Title: Saccharomyces cerevisiae Antisense of depressing factor protein 1 (ADF1) [Q2V2Q1]

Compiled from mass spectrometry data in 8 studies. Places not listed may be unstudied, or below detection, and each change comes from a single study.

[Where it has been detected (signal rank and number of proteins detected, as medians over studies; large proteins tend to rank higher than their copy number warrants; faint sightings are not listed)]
  cultured cells; rank 2000 of 4100 (5 studies, 770 to 3300)

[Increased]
  30 min recovery vs YPE growth, wild type, in Saccharomyces cerevisiae cells: 5.9x (n=3)
  2 h recovery vs YPE growth, wild type, in Saccharomyces cerevisiae cells: 21x (n=3)

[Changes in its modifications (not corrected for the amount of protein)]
  S28 phosphorylation (Q2V2Q1): nitrogen starvation vs exponential growth, wild type, in Saccharomyces cerevisiae wild-type cells grown in synthetic dextrose complete medium: 1.6x lower (n=6)
  S58 phosphorylation (Q2V2Q1): rapamycin for 1 h vs untreated, in npr1 deletion cells, in Saccharomyces cerevisiae cells grown in synthetic dextrose complete medium: 2.1x lower (n=3)
  S58 phosphorylation (Q2V2Q1): nocodazole mitotic arrest (90 min) vs early S-phase (30 min) after release from G1, in W303 Saccharomyces cerevisiae cells synchronized in G1 with alpha factor and released: 3.4x lower (n=3)
  S58 phosphorylation (Q2V2Q1): nitrogen starvation vs exponential growth, wild type, in Saccharomyces cerevisiae wild-type cells grown in synthetic dextrose complete medium: 4.6x lower (n=6)